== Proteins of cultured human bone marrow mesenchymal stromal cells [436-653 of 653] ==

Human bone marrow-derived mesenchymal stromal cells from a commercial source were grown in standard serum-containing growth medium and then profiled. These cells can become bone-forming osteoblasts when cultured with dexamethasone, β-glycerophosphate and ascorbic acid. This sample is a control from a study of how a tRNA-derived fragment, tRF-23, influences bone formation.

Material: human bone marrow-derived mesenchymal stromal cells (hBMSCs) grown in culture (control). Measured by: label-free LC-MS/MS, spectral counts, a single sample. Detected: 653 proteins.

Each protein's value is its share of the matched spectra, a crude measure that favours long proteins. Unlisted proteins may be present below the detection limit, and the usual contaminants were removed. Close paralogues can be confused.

gene_name	protein_id	amount (%)
PNPLA6	Q8IY17	0.042
S100A10	P60903	0.042
PABPC1	P11940	0.042
OSBPL5	Q9H0X9	0.042
PRKAA1	Q13131	0.042
SSR4	P51571	0.042
SNTB1	Q13884	0.042
CRIP2	P52943	0.042
STAU1	O95793	0.042
AP2A2	O94973	0.042
BGN	P21810	0.042
TXNDC5	Q8NBS9	0.042
VDAC2	P45880	0.042
EHD4	Q9H223	0.042
CACNA2D1	P54289	0.042
CPT1A	P50416	0.042
SYNCRIP	O60506	0.042
MARS1	P56192	0.042
UGP2	Q16851	0.033
TPI1	P60174	0.033
CKAP5	Q14008	0.033
ACAA2	P42765	0.033
PURA	Q00577	0.033
PCBP2	Q15366	0.033
COL4A1/COL4A5	P02462	0.033
FTH1	P02794	0.033
LMF2	Q9BU23	0.033
AGK	Q53H12	0.033
ERLIN2	O94905	0.033
PYGB	P11216	0.033
CTSK	P43235	0.033
CLIC1	O00299	0.033
GSTP1	P09211	0.033
LMOD1	P29536	0.033
SRP14	P37108	0.033
FKBP11	Q9NYL4	0.033
TIMP3	P35625	0.033
SSR1	P43307	0.033
PHLDB1	Q86UU1	0.033
ATP5MG	O75964	0.033
ARAF	P10398	0.033
MAT2A	P31153	0.033
HNRNPUL2	Q1KMD3	0.033
CNTNAP1	P78357	0.033
DSTN	P60981	0.033
NACA	Q13765	0.033
SDF2	Q99470	0.033
ECPAS	Q5VYK3	0.033
UPF2	Q9HAU5	0.033
H1-2/H1-4/H1-3	P16403	0.033
DHX30	Q7L2E3	0.033
DCTN1	Q14203	0.033
LAMB2	P55268	0.033
G3BP2	Q9UN86	0.033
PAPSS1	O43252	0.033
AP1G1	O43747	0.033
FXR1	P51114	0.033
SEPTIN10	Q9P0V9	0.033
TJP1	Q07157	0.033
OSBPL8	Q9BZF1	0.033
FKBP10	Q96AY3	0.033
RPL36AL/RPL36A	Q969Q0	0.033
RPL34	P49207	0.033
NSF	P46459	0.033
MAGT1	Q9H0U3	0.033
DKC1	O60832	0.033
PFKM	P08237	0.033
CDC42BPA	Q5VT25	0.033
CNP	P09543	0.033
SNX33	Q8WV41	0.033
RO60	P10155	0.033
PRPF19	Q9UMS4	0.033
ABCF1	Q8NE71	0.033
ARF4	P18085	0.033
ABCF3	Q9NUQ8	0.033
SNRPD1	P62314	0.033
SEC62	Q99442	0.033
EXOC2	Q96KP1	0.033
U2AF2	P26368	0.033
NF1	P21359	0.033
ILVBL	A1L0T0	0.033
SEPTIN8	Q92599	0.033
FAP	Q12884	0.033
SEC24A	O95486	0.033
LDHB	P07195	0.033
ZYX	Q15942	0.033
PKN2	Q16513	0.033
GALNT2	Q10471	0.033
KIAA1217	Q5T5P2	0.033
PHLDB2	Q86SQ0	0.033
DOCK7	Q96N67	0.033
RPS10	P46783	0.033
EIF2AK2	P19525	0.033
PPP2R5D	Q14738	0.033
FLOT2	Q14254	0.033
SLFN5	Q08AF3	0.033
RPS18	P62269	0.033
RCN1	Q15293	0.033
FRMD6	Q96NE9	0.033
TNS2	Q63HR2	0.033
SLC16A3	O15427	0.025
KPNB1	Q14974	0.025
SRSF6/SRSF4	Q13247	0.025
RBMS1/RBMS3	P29558	0.025
MAN2A1	Q16706	0.025
KTN1	Q86UP2	0.025
IQSEC1	Q6DN90	0.025
CHCHD3	Q9NX63	0.025
RPS17	P08708	0.025
SLC25A12	O75746	0.025
PLEKHF1	Q96S99	0.025
RALY	Q9UKM9	0.025
YWHAZ	P63104	0.025
SMC3	Q9UQE7	0.025
LARP1	Q6PKG0	0.025
USP53	Q70EK8	0.025
HSPA1B/HSPA1A	P0DMV9	0.025
SRP9	P49458	0.025
PDCD6IP	Q8WUM4	0.025
XPOT	O43592	0.025
RAD50	Q92878	0.025
PRDX2	P32119	0.025
PSPC1	Q8WXF1	0.025
NEXN	Q0ZGT2	0.025
TCERG1	O14776	0.025
AFG2A	Q8NB90	0.025
GTF2I	P78347	0.025
DDX6	P26196	0.025
PLD3	Q8IV08	0.025
ACAD11	Q709F0	0.025
PTDSS1	P48651	0.025
TFCP2	Q12800	0.025
SEC61B	P60468	0.025
TMED10	P49755	0.025
RPL36	Q9Y3U8	0.025
SF3A3	Q12874	0.025
TRPV2	Q9Y5S1	0.025
UBAP2L	Q14157	0.025
IMPDH2	P12268	0.025
MYL12A/MYL12B	P19105	0.025
SRSF7	Q16629	0.025
SVEP1	Q4LDE5	0.025
APOOL	Q6UXV4	0.025
P3H3	Q8IVL6	0.025
SEC11A	P67812	0.025
TFRC	P02786	0.025
CDIPT	O14735	0.025
BUB3	O43684	0.025
H1-5	P16401	0.025
IARS2	Q9NSE4	0.025
HNRNPL	P14866	0.025
DHX36	Q9H2U1	0.025
MRPL16	Q9NX20	0.025
NDUFS1	P28331	0.025
FARP1	Q9Y4F1	0.025
LAMC1	P11047	0.025
SQSTM1	Q13501	0.025
RPS24	P62847	0.025
MRPS11	P82912	0.025
RPS4Y1	P22090	0.025
KARS1	Q15046	0.025
CYP1B1	Q16678	0.025
KANK2	Q63ZY3	0.025
RBM15	Q96T37	0.025
CNOT1	A5YKK6	0.025
SEC61A1	P61619	0.025
SNRPD3	P62318	0.025
CTNNA1	P35221	0.025
SLC2A1	P11166	0.025
CCT3	P49368	0.025
ADAMTS2	O95450	0.025
MMP14	P50281	0.025
ADAR	P55265	0.025
DSP	P15924	0.025
CAD	P27708	0.025
MYBBP1A	Q9BQG0	0.025
HK1	P19367	0.025
LIMA1	Q9UHB6	0.025
G3BP1	Q13283	0.025
PYGL	P06737	0.025
QARS1	P47897	0.025
RACK1	P63244	0.025
ADD1	P35611	0.025
PDLIM4	P50479	0.025
RBM39	Q14498	0.025
MICU2	Q8IYU8	0.025
EPB41L1	Q9H4G0	0.025
RUVBL2	Q9Y230	0.025
ITGA11	Q9UKX5	0.025
WASHC5	Q12768	0.025
INF2	Q27J81	0.025
MMAA	Q8IVH4	0.025
NEK7	Q8TDX7	0.025
EMD	P50402	0.025
MGST1	P10620	0.025
PPFIBP1/PPFIBP2	Q86W92	0.025
AIMP2	Q13155	0.025
STAT2	P52630	0.025
ARHGEF2	Q92974	0.025
DDX18	Q9NVP1	0.025
MCCC2	Q9HCC0	0.025
ANGPTL4	Q9BY76	0.025
UBA1	P22314	0.025
CC2D1A	Q6P1N0	0.025
USP39	Q53GS9	0.025
PDGFRB	P09619	0.025
DPYSL4	O14531	0.025
FMNL3/FMNL2	Q8IVF7	0.025
PXK	Q7Z7A4	0.025
RAPH1	Q70E73	0.025
CSNK2A1/CSNK2A3	P68400	0.025
RPSA	P08865	0.025
TXNIP	Q9H3M7	0.025
TMEM214	Q6NUQ4	0.025
RCN2	Q14257	0.025
EIF3A	Q14152	0.025
SSRP1	Q08945	0.025
PBXIP1	Q96AQ6	0.025